# At3g62240 RING/U-box superfamily protein, Arabidopsis thaliana

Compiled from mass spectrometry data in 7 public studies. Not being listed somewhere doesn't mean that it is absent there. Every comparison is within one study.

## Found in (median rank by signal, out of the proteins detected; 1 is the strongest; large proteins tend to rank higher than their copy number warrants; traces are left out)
- cell suspension culture | #3100 of 4800 (1 study)
- shoot | #3300 of 4800 (2 studies, 2400 to 4100)
- seedling | #3800 of 6000 (2 studies, 3800 to 3900)
- root | #4100 of 6600 (3 studies, 2500 to 4800)

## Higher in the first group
- phosphate vs phosphate-starved [Arabidopsis thaliana suspension cell cultures]: 2.4x (n=4)
- phosphite vs phosphate-starved [Arabidopsis thaliana suspension cell cultures]: 1.7x (n=4)